**Plasmodium falciparum PF3D7_1348800 – E1-E2 ATPase, putative**

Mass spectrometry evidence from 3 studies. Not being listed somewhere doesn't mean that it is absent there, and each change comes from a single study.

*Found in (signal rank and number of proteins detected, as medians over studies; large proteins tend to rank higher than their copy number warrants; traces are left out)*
cultured cells — no. 790 of 4200 (1 study)
stage V gametocytes — no. 730 of 2300 (1 study)
gametocytes — no. 2300 of 4700 (1 study)

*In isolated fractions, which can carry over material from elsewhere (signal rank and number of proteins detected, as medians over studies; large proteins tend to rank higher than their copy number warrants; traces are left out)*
gametocytes, 25-35% sucrose fraction — no. 160 of 1600 (1 study)
gametocytes, 35-45% sucrose fraction — no. 370 of 1700 (1 study)
gametocytes, 45-60% sucrose fraction — no. 400 of 1700 (1 study)

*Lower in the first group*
Plasmodium falciparum parasites in cultured human red blood cells, whole cell lysate | GID2 knockout vs wild type | 1.8-fold (n=5)
Plasmodium falciparum gametocytes in cultured human red blood cells | GD1 knockout vs wild type, day 3 | 2.4-fold (n=5)
Plasmodium falciparum gametocytes in cultured human red blood cells | GD1 knockout vs wild type, day 5 | 5.4-fold (n=5)
Plasmodium falciparum IGP2 gametocytes in cultured human red blood cells | DPL deletion vs wild type, day 6 | 5.2-fold (n=4)
Plasmodium falciparum IGP2 gametocytes in cultured human red blood cells | DPL deletion vs wild type, day 9 | 9.3-fold (n=4)
Plasmodium falciparum IGP2 gametocytes in cultured human red blood cells | DPL deletion vs wild type, day 12 | 10-fold (n=4)